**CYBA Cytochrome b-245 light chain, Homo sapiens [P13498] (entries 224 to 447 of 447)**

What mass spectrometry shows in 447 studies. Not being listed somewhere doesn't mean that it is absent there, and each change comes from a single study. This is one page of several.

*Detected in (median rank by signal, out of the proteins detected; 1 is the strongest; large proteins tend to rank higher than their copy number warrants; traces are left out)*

* placenta barrier model — no. 4200 of 7000 (1 study)
* hippocampus — no. 3700 of 5300 (1 study)
* Panc 10.05 cells — no. 3700 of 5500 (1 study)
* HaCaT cells — no. 4800 of 9000 (2 studies, 3800 to 5800)
* NCI-H1975 cells — no. 4500 of 7900 (1 study)
* HEL92.1.7 cells — no. 3900 of 5800 (1 study)
* LS174T cells — no. 4000 of 6000 (1 study)
* bronchial epithelial cells (Homo sapiens with Severe acute respiratory syndrome-related coronavirus) — no. 3800 of 5400 (1 study)
* LP-1 cells — no. 4600 of 8100 (1 study)
* iPSC-derived cardiomyocytes — no. 5400 of 11000 (1 study)
* OVCAR-3 cells — no. 4800 of 8700 (2 studies, 4700 to 4900)
* left ventricle — no. 4200 of 6700 (2 studies, 3700 to 4700)
* EGI-1 cells — no. 4000 of 5800 (1 study)
* aortic endothelial cells — no. 4800 of 8600 (1 study)
* MOLT-4 cells — no. 4100 of 6100 (1 study)
* HPAC cells — no. 4100 of 6100 (1 study)
* JJN-3 cells — no. 4900 of 8400 (1 study)
* SEM cells — no. 4800 of 8100 (1 study)
* tumor — no. 4200 of 6200 (1 study)
* cholangiocytes — no. 4700 of 7500 (1 study)
* OCI-Ly1 cells — no. 4900 of 7900 (1 study)
* MCF7 and T47D cells — no. 4800 of 7400 (1 study)
* exocrine pancreas — no. 4600 of 6700 (1 study)
* patient-derived tumoroids — no. 4600 of 6600 (1 study)
* renal proximal tubular epithelial cells (Homo sapiens with BK polyomavirus) — no. 4900 of 7500 (1 study)
* H460 cells — no. 4600 of 6500 (1 study)
* HUVEC — no. 5200 of 8500 (1 study)
* A375 cells — no. 5200 of 8500 (2 studies, 5000 to 5400)
* brain endothelial cells — no. 5200 of 8500 (1 study)
* renal proximal tubular epithelial cells — no. 4900 of 7500 (1 study)
* LM2 cells — no. 4900 of 7400 (1 study)
* A431 cells — no. 5100 of 7900 (1 study)
* embryoid bodies — no. 5600 of 9500 (1 study)
* kidney endothelial cells — no. 5300 of 8500 (1 study)
* kidney tubular epithelial cells — no. 5500 of 9200 (1 study)
* foreskin fibroblasts — no. 5500 of 9000 (1 study)
* SH-SY5Y cells — no. 5500 of 8900 (2 studies, 5200 to 5700)
* valve interstitial cells — no. 5100 of 7600 (1 study)
* TT cells — no. 5200 of 8100 (1 study)
* prefrontal cortex — no. 5400 of 8500 (1 study)
* Merkel cell carcinoma xenograft tumor (Homo sapiens with Mus musculus) — no. 6100 of 11000 (1 study)
* lymphoma cell lines — no. 5800 of 9100 (1 study)
* HFFF-TERT fibroblasts (Homo sapiens with Human betaherpesvirus 5) — no. 5400 of 7800 (1 study)
* lung endothelial cells — no. 5900 of 8500 (1 study)

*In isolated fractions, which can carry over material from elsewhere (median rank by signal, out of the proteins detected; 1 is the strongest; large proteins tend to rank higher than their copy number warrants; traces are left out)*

* RPMI 8226 cells, cell surface — no. 55 of 2900 (2 studies, 23 to 87)
* myeloma cell lines, cell surface — no. 44 of 850 (1 study)
* PLB-985 cells, extracellular vesicles (Homo sapiens with Aspergillus fumigatus) — no. 160 of 1500 (1 study)
* PLB-985 cells, extracellular vesicles — no. 170 of 1500 (1 study)
* EBV B lymphoblastoid cells, cell surface — no. 320 of 2700 (1 study)
* THP-1 macrophages, lipid droplets — no. 250 of 1600 (1 study)
* wound fluid, peptide fraction (<30 kDa filtrate) — no. 200 of 840 (1 study)
* monocyte-derived macrophages, cell surface — no. 210 of 890 (1 study)
* saliva, extracellular vesicles — no. 300 of 1100 (1 study)
* A549 cells, early endosomes (Homo sapiens with Influenza A virus) — no. 760 of 7400 (1 study)
* lung, extracellular vesicles — no. 390 of 1800 (1 study)
* P493-6 cells, membranes — no. 480 of 2700 (1 study)
* 16HBE14o- cells, microvesicles — no. 630 of 3800 (1 study)
* REH cells, cell surface — no. 500 of 2300 (1 study)
* ascites, extracellular vesicles — no. 440 of 1500 (1 study)
* lung, soluble fraction — no. 560 of 2300 (1 study)
* K562 cells, mitochondria — no. 730 of 3100 (1 study)
* MDA-MB-231 cells, membranes — no. 870 of 4300 (1 study)
* A549 cells, late endosomes (Homo sapiens with Influenza A virus) — no. 1200 of 7200 (1 study)
* AMO-1 cells, cell surface — no. 780 of 2600 (1 study)
* L363 cells, cell surface — no. 850 of 3000 (1 study)
* 16HBE14o- cells, microvesicles (Homo sapiens with Mycobacteroides abscessus) — no. 1200 of 4500 (1 study)

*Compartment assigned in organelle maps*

* endoplasmic reticulum (UniProt gives cell membrane) — A549 cells

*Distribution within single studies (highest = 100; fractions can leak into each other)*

* kidney cancer cell lines 100, biliary tract cancer cell lines 90, pancreas cancer cell lines 69, thyroid cancer cells 67, down to autonomic ganglia cancer cell lines 8
* SUM149PT cells 100, MCF7 cells 46, HCC1419 cells 30, CAL-51 cells 19, down to HCC1143 cells 11
* Kupffer cells 100, hepatic stellate cells 2, liver sinusoidal endothelial cells 2
* EBV B lymphoblastoid cells cell surface 100, REH cells cell surface 58, TOM-1 cells cell surface 29, BV-173 cells cell surface 6, down to BEL-1 cells cell surface 2
* OCI-AML3 cells 100, MOLM-13 cells 90, EOL-1 cells 89, THP-1 cells 89, down to UT-7 cells 7
* G-361 cells 100, SK-MEL-3 cells 79, A375 cells 11, SK-MEL-1 cells 9, down to RPMI-7951 cells 7
* CCRF-SB cells 100, COG-LL-356h cells 80, TANOUE cells 70, 380 cells 67, down to RPMI-8402 cells 25
* SU.86.86 cells 100, KYSE-270 cells 13, TT cells 4, COR-L24 cells 1
* HEK293T cells 100, Jurkat cells 68, CAL-33 cells 43
* stromal vascular fraction 100, white adipose tissue 24
* PLC/PRF/5 cells 100, HuH-1 cells 42, HepG2 cells 41, Huh7 cells 24, down to SNU-182 cells 1
* MCF7 cells 100, BLM cells 92, NCI-H1975 cells 40, Jurkat cells 36, down to SK-MEL-147 cells 20
* fractions of neural stem cells: nucleus 100, whole 45, cytosol 24
* NOMO-1 cells 100, K562 cells 12, MOLM-16 cells 4
* fractions of HEK293T cells: SEC61b-positive ER membrane vesicles 100, microsomes 15, whole 7
* fractions of MDA-MB-231 cells: motile vesicles 100, blebbisomes 78, large extracellular vesicles 50, small extracellular vesicles 28

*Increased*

* human A375 melanoma cells; A922500 (DGAT1 inhibitor, 72 h) vs untreated: 1.6x (n=3)
* large extracellular vesicles isolated from blood plasma of healthy adults; 7 days storage vs immediate processing, citrate tube: 80x (n=3)
* primary normal human bronchial epithelial cells (NHBE) grown in culture; SARS-CoV-2 infection vs mock, both vehicle-treated: 1.7x (n=6)
* human Caco-2 cells; TNFa-mix vs untreated: 1.7x (n=6)
* colon mucosa from surgical resections of humans; inflamed Crohn's disease vs non-IBD control: 2.1x (n=8)
* human HCC827 lung adenocarcinoma cells; gefitinib-resistant HCC827/GR vs parental HCC827: 1.8x (n=3)
* human HCT-116 colon cancer cells; CB039 (24 h) vs DMSO: 2x (n=4)
* human HCT-116 colon cancer cells; CB093 (24 h) vs DMSO: 2.5x (n=4)
* human Flp-In T-REx HEK293 cells inducibly expressing V5-FLAG-tagged GCase or empty vector; E326K GCase overexpression vs empty vector: 1.6x (n=2)
* human Flp-In T-REx HEK293 cells inducibly expressing V5-FLAG-tagged GCase or empty vector; L444P GCase overexpression vs empty vector: 1.7x (n=2)
* human HEK293 Flp-In T-REx cells; ATP5MG-tFT vs ILE-Deg-tFT expression: 1.6x (n=4)
* human HEK293 cells grown on galactose medium; HA-tagged Orf9b expression vs mock, in TOM70 knockdown cells: quantified only in KD Orf9b (n=4)
* human HEK293 cells; AOX expression in COX6B1 knockout vs COX6B1 knockout: 1.6x (n=3)
* human HEK293T cells; MARCHF6 knockout vs non-targeting control: 2.9x (n=3)
* human HFF-1 foreskin fibroblasts; HCMV infection (72 h) vs mock, in wild-type cells: 2.3x (n=4)
* human HFFF-TERT fibroblasts; MG132 (from 2 h after infection) vs no MG132, in vaccinia virus infection at 12 h: 5.3x (n=3)
* human IMR90 lung fibroblasts; 8 uM Bortezomib (4 h) vs untreated, proliferative cells: 1.7x (n=4)
* human IMR90 lung fibroblasts; 8 uM Bortezomib (4 h) vs untreated, senescent cells: 1.5x (n=4)
* human Ff-I01 iPSCs differentiated into hepatocyte-like cells in 2D culture; day 4 of differentiation vs day 0 iPSCs: 2.2x (n=2)
* human Ff-I01 iPSCs differentiated into hepatocyte-like cells in 2D culture; day 7 of differentiation vs day 0 iPSCs: 2.6x (n=3)
* human Ff-I01 iPSCs differentiated into hepatocyte-like cells in 2D culture; day 9 of differentiation vs day 0 iPSCs: 1.6x (n=3)
* human Ff-I01 iPSCs differentiated into hepatocyte-like cells in 2D culture; day 11 of differentiation vs day 0 iPSCs: 3.1x (n=3); this study has 3 more such comparisons
* membrane proteins from human lung adenocarcinoma cell lines; CL1-5 cell line vs CL1-0 cell line: quantified only in CL1-5 (n=3)
* human MCF7 breast cancer cells; co-culture with MDA-MB-231 cells (24 h, Transwell) vs culture alone: 1.3x (n=3)
* human MDA-MB-231 breast cancer cells; palbociclib (7 days) vs DMSO, in serum-containing medium: 1.8x (n=2)
* human MDA-MB-231 breast cancer cells; palbociclib (7 days) vs DMSO, serum-free medium for the last 24 h: 1.5x (n=3)
* monocyte-derived myeloid cells from healthy human blood donors; CAF-induced MDSC vs immature dendritic cells: 4x (n=3)
* human OCI-Ly18 diffuse large B cell lymphoma cells; EZH2 inhibitor vs DMSO: 1.6x (n=4)
* human OCI-Ly18 diffuse large B cell lymphoma cells; DOT1L inhibitor plus EZH2 inhibitor vs DMSO: 2.2x (n=4)
* human OPM2 multiple myeloma cells; 3 nM carfilzomib (16 h) vs DMSO: 3.2x (n=3)
* human PaTu-8988T pancreatic cancer cells; 5 uM brequinar (24 h) vs DMSO: 1.3x (n=3)
* full-thickness skin biopsies from leg wounds of healthy older adults; 2 days after wounding vs 1 day after wounding: 3.1x (n=14)
* full-thickness skin biopsies from leg wounds of healthy older adults; 7 days after wounding vs 1 day after wounding: 1.9x (n=14)
* sonicate fluid from arthroplasty components removed at revision surgery from people; periprosthetic joint infection vs non-infectious arthroplasty failure: 3x (n=24)
* human SW1222 colorectal cancer cells; hypoxia vs normoxia, both at pH 7.4: 2.8x (n=3)
* tears collected with Schirmer strips from adults 3 months after refractive surgery (LASIK or PRK); persistent eye pain vs no pain 3 months after refractive surgery: 1.9x (n=16)
* PMA-differentiated human THP-1 macrophages vs human THP-1 cells; PMA-differentiated M0 macrophages vs undifferentiated THP-1 monocytes: 1.9x (n=3)
* PMA-differentiated human THP-1 macrophages; M1-like polarization (IFN-gamma + LPS) vs M0 macrophages: 1.7x (n=3)
* human umbilical vein endothelial cells (HUVEC) cultured under flow or static conditions; laminar shear stress vs static: 1.7x (n=4)

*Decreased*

* human A549-ACE2 cells; SARS-CoV-2 infection (24 h) vs uninfected: 2x (n=2)
* adrenal gland tissue from children; adrenocortical tumour vs normal adrenal tissue: 1.9x (n=32)
* differentiated polarized monolayers of human ARPE-19 cells; LPS (24 h) vs untreated: 1.5x (n=3)
* primary B cells isolated from human peripheral blood and cultured; EBV infection (2 days) vs uninfected: 2.1x (n=3)
* primary B cells isolated from human peripheral blood and cultured; EBV infection (4 days) vs uninfected: 2x (n=3)
* primary B cells isolated from human peripheral blood and cultured; EBV infection (7 days) vs uninfected: 2.2x (n=3)
* primary B cells isolated from human peripheral blood and cultured; EBV infection (14 days) vs uninfected: 2.3x (n=3)
* primary B cells isolated from human peripheral blood and cultured; EBV infection (28 days) vs uninfected: 2.3x (n=3)
* purified blood neutrophil granulocytes from humans; chronic granulomatous disease vs healthy: 20x (n=5)
* human Calu-3 cells; SARS-CoV-2 infection (24 h) vs mock: 3x (n=3)
* primary human intrahepatic cholangiocytes grown in culture; 3 µM Compound X (18 h) vs DMSO vehicle: 1.9x (n=3)
* 10-week cortical organoids differentiated from human induced pluripotent stem cells vs human induced pluripotent stem cells (UCLiOO017-A-1 line); cortical organoids (IDMA medium) vs undifferentiated iPSCs: quantified only in iPSC (n=3)
* cultured human cells; covalent PIN1 inhibitor CL41 vs DMSO: 1.4x (n=2)
* cultured human cells; FBL knockdown vs scrambled control, 48 h: 1.4x (n=3)
* cultured human cells; FBL knockdown vs scrambled control, 96 h: 1.8x (n=3)
* embryoid bodies differentiated from human hi12 iPSCs vs human hi12 induced pluripotent stem cells; embryoid bodies vs iPSCs: 2.9x (n=3)
* embryoid bodies differentiated from human H9 embryonic stem cells vs human H9 embryonic stem cells; embryoid body differentiation vs undifferentiated stem cells: 1.7x (n=3)
* human fibroblast cells; Sendai virus (6 h) vs uninfected: 1.3x (n=2)
* human HEK293 cells; BI03058451 (1 µM, 24 h) vs DMSO: 3.2x (n=3)
* human HEK293 cells; cycloheximide (100 µg/ml, 24 h) vs DMSO: 2.9x (n=3)
* human HEK293 cells; CC-885 (1 µM, 24 h) vs DMSO: 2.9x (n=3)
* human HEK293 cells; COX6B1 knockout vs wild type: 3.8x (n=3)
* human HEK293 cells; ATP5F1B knockout vs wild type: 2.7x (n=3)
* human HEK293 cells; SDHA knockout vs control: 2.4x (n=3)
* human HEK cells with inducible His-tagged SPG7; doxycycline-induced SPG7 E409Q vs uninduced (DMSO): 5.4x (n=5)
* human HEK293T cells; chronic heat stress 39 °C for 1 day vs 37 °C, wild type: 1.8x (n=3)
* human HEK293T cells; chronic heat stress 39 °C for 1 day vs 37 °C, Hsp90α knockout: 3.8x (n=3)
* human HEK293T cells; chronic heat stress 39 °C for 4 days vs 37 °C, Hsp90α knockout: 2.1x (n=3)
* human HEK293T cells; chronic heat stress 39 °C for 1 day vs 37 °C, Hsp90β knockout: 4.3x (n=3)
* hepatic progenitor cells (day 9 of differentiation) derived from human embryonic stem cells; HNF4A DNA-binding domain deletion vs wild type, at day 9: 1.8x (n=4)
* human HepG2 hepatoma cells; diclofenac plus interleukin-6 vs interleukin-6 alone: 13x (n=3)
* human HepG2 hepatoma cells; diclofenac vs DMSO vehicle: 11x (n=3)
* human HFFF-TERT fibroblasts; vaccinia virus 12 h vs 18 h mock: 2.6x (n=3)
* human HFFF-TERT fibroblasts; vaccinia virus 18 h vs 18 h mock: 3.2x (n=3)
* human HFFF-TERT telomerase-immortalised foreskin fibroblasts; MVA infection with cytosine arabinoside (18 h) vs mock-infected: 3.5x (n=2)
* human HMC3 microglial cells; narciclasine (24 h) vs DMSO: 1.9x (n=3)
* human HT-29 colorectal adenocarcinoma cells; 25 µM mitragynine (24 h) vs DMSO vehicle: 1.8x (n=5)
* human HT-29 colorectal adenocarcinoma cells; 50 µM mitragynine (24 h) vs DMSO vehicle: 2.1x (n=5)
* human Huh7 hepatoma cells; MERS-CoV infection (24 h) vs mock: 1.6x (n=3)
* human Huh7 hepatoma cells; SARS-CoV infection (24 h) vs mock: 1.5x (n=3)
* human Huh7.5 hepatoma cells transduced with lentivirus; Zika virus infection vs mock, in empty-vector control cells: quantified only in control mock (n=4)
* human Huh7.5 hepatoma cells transduced with lentivirus; dengue virus 2 infection vs mock, in empty-vector control cells: 2.3x (n=5)
* proliferative early-passage human IMR90 lung fibroblasts; serum starvation (0.01% FBS, 1 day) vs complete medium: quantified only in untreated (n=3)
* human IMR90 lung fibroblasts; replicative senescent vs proliferative cells: 2x (n=4)
* human hiPSC-derived Ngn2-induced neurons vs human hiPSCs; Ngn2-induced neurons (18 days) vs hiPSCs: quantified only in hiPSC (n=2)
* human K562 chronic myeloid leukemia cells and their imatinib-resistant derivative ImR; imatinib-resistant ImR vs parental K562, both drug-free: 2.1x (n=4)
* human K562 chronic myeloid leukemia cells and their imatinib-resistant derivative ImR; imatinib vs untreated in K562: 1.4x (n=4)
* human K562 cells stably transduced with a lentiviral vector; LIN28A overexpression vs empty vector: 1.4x (n=3)
* monocyte-derived myeloid cells from healthy human blood donors vs monocytes from healthy human blood donors; M1 macrophages vs monocytes: 1.8x (n=3)
* monocyte-derived myeloid cells from healthy human blood donors vs monocytes from healthy human blood donors; M2 macrophages vs monocytes: 1.9x (n=3)
* human MCF7 breast cancer cells; long-term estrogen-deprived (LTED) vs parental, both serum-starved and unstimulated: quantified only in parental 0 min (n=3)
* human MCF7 breast cancer cells; long-term estrogen-deprived (LTED) cells in their own estrogen-free medium vs parental cells in normal medium: quantified only in parental (n=3)
* human MCF7 breast cancer cells; tamoxifen-resistant (TAMR) cells with 4-hydroxytamoxifen vs parental cells in normal medium: 2.2x (n=3)
* human MCF7 breast cancer cells; long-term estrogen deprivation vs parental regular medium: 36x (n=3)
* human MOLM-14 acute myeloid leukemia cells; 100 nM crenolanib vs DMSO control: 1.9x (n=3)
* human MOLM-14 acute myeloid leukemia cells; crenolanib plus HPI-1 combination vs DMSO control: 1.6x (n=3)
* surface proteins of human monocyte-derived macrophages differentiated in culture from CD14+ blood monocytes; interleukin-4 (M2a polarisation) vs M-CSF-only control: 3.5x (n=2)
* primary human monocyte-derived macrophages differentiated in vitro from blood CD14+ monocytes; M2c (M-CSF, then IL-10) vs M1 (GM-CSF, then LPS and IFN-γ): 1.9x (n=4)
* human NCI-H1944 lung adenocarcinoma cells; IFN-γ (24 h) vs no IFN-γ, both with negative control siRNA: 1.6x (n=3)
* human NCI-H1944 lung adenocarcinoma cells; IFN-γ (48 h) vs no IFN-γ, both with negative control siRNA: 1.4x (n=3)
* human NCI-H1944 lung adenocarcinoma cells; IFN-γ (24 h) vs no IFN-γ, both with PTP4A1 siRNA: 1.4x (n=3)
* human OCI-AML3 acute myeloid leukemia cells with doxycycline-induced sgRNA expression; ALAS1 sgRNA vs scrambled sgRNA, 4 days after doxycycline: 1.6x (n=4)
* human OCI-AML3 acute myeloid leukemia cells with doxycycline-induced sgRNA expression; ALAS1 sgRNA vs scrambled sgRNA, 6 days after doxycycline: 1.8x (n=4)
* human OE33 oesophageal adenocarcinoma cells; radioresistant OE33R vs parental radiosensitive OE33P: 2x (n=4)
* human pancreatic ductal adenocarcinoma cells; sotorasib (5 days) vs DMSO: 2.2x (n=3)
* human PaTu-8902 pancreatic cancer cells; 5 uM brequinar (7 days) vs DMSO: 1.8x (n=3)
* human SH-SY5Y neuroblastoma cells; differentiated vs undifferentiated, wild type: quantified only in Undiff WT (n=3)
* sputum of adults and adolescents; primary ciliary dyskinesia vs cystic fibrosis before therapy: 1.7x (n=29)
* human pluripotent stem cells differentiating into cerebral organoids; 4 days vs 0 min of differentiation: 1.6x (n=4)
* human pluripotent stem cells differentiating into cerebral organoids; 8 days vs 0 min of differentiation: 2.1x (n=4)
* human SW1222 colorectal cancer cells; acidic pH 6.4 vs pH 7.4, both in hypoxia: 1.7x (n=3)
* undifferentiated human THP-1 monocytic cells; 20 nm ammonium gold nanoparticles (15 µg/mL, 24 h) vs untreated: 1.9x (n=3)
* human THP-1 cells; Semliki Forest virus infection vs mock: 1.6x (n=4)
* PMA-differentiated human THP-1 macrophages; MVA infection (4 h) vs mock-infected (4 h): 1.5x (n=2)
* PMA-differentiated human THP-1 macrophages; MVA infection (12 h) vs mock-infected (12 h): 2x (n=2)
* PMA-differentiated human THP-1 macrophages; MVA infection with cytosine arabinoside (12 h) vs mock-infected (12 h): 2.1x (n=2)
* human naive pluripotent stem cells differentiated in 2D culture toward trophectoderm; 2% DMSO vs N2B27 medium without DMSO: 1.8x

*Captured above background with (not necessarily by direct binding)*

* anti-HA pull-downs from human A549 cells constitutively expressing HA-tagged proteins; HA-ATL3 pull-down vs HA tag alone, mock-infected: quantified only in ATL3 mock (n=4)
* anti-HA pull-downs from human A549 cells expressing HA-tagged viral proteins; HA-SARS-CoV-2 ORF3 pull-down vs control pull-down: 3.7x (n=4)
* anti-HA pull-downs of ER-enriched post-mitochondrial fractions from human A549 cells; calnexin-HA pull-down vs untagged-cell pull-down, mock-infected: 6.5x (n=6)
* RNA pull-downs from nuclear extract of human cultured cells; unmodified AMANZI A RNA pull-down vs sense control RNA pull-down: quantified only in AMANZI A unmodified (n=3)
* GFP pull-downs from human cultured epithelial cells; TXNDC15-GFP pull-down vs control IP: quantified only in TXNDC15-GFP IP (n=2)
* anti-GFP pull-downs from human HEK293 cells; GFP-NRBP1 pull-down vs wild-type cells (no GFP), untreated: 3.2x (n=5, technical repeats)
* anti-GFP pull-downs from human HEK293 cells; GFP-NRBP1 pull-down vs wild-type cells (no GFP), both treated with 0.5 M sorbitol for 30 min: 3.2x (n=5, technical repeats)
* anti-FLAG pull-downs from human Huh7 cells expressing FLAG-tagged dengue virus envelope protein; wild-type envelope pull-down vs control pull-down: 12x (n=3)
* anti-FLAG pull-downs from human Huh7 cells expressing FLAG-tagged dengue virus envelope protein; E273T envelope pull-down vs control pull-down: 9.9x (n=3)
* anti-galectin-9 immunoprecipitates from human monocyte-derived dendritic cells vs anti-IgG isotype control immunoprecipitates from human monocyte-derived dendritic cells; galectin-9 IP vs isotype IgG IP: quantified only in Gal9 IP (n=3)

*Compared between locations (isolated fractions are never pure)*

* Homo sapiens A549 cells; late vs early endosomes, infected without amphotericin B: 1.6x lower (n=3)
* Homo sapiens extracellular vesicles; adipocyte-fraction EVs vs stromal vascular fraction EVs: 3.4x lower (n=11)
* Homo sapiens; foreskin fibroblasts vs H9 embryonic stem cells: 1.4x lower (n=3)
* Homo sapiens; HepG2 cells vs PH5CH hepatocytes: 2x higher (n=3)
* Homo sapiens; HLE cells vs PH5CH hepatocytes: 22x lower (n=3)
* extracellular vesicles from human MDA-MB-231 breast cancer cells; MoVes vs small EVs: 3.7x higher (n=3)
* human neural stem cells; nucleus vs whole cell input: 2.1x higher (n=4)
* human neural stem cells; nucleus vs cytosol: 3.8x higher (n=4)
* Homo sapiens; whole adipose tissue vs stromal vascular fraction: 3.5x lower (n=7)

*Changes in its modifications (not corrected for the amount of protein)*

* S168 phosphorylation (P13498): human cardiac myocytes (HCM) in culture; 10% serum (10 min) vs untreated: 11x higher (n=4)
* S168 phosphorylation (P13498): human DLD-1 cells; 10% serum (10 min) vs untreated: 1.8x higher (n=4)
* S168 phosphorylation (P13498): human HaCaT cells; 10% serum (10 min) vs untreated: 3.8x higher (n=4)
* S168 phosphorylation (P13498): primary human monocyte-derived macrophages differentiated in vitro from blood CD14+ monocytes; M2a (M-CSF, then IL-4 and IL-13) vs M1 (GM-CSF, then LPS and IFN-γ): 8.8x lower (n=4)
* T191 phosphorylation (P13498): human PANC-1 pancreatic carcinoma cells; vvDD-IL2 vaccinia virus infection vs mock: 1.8x higher (n=4)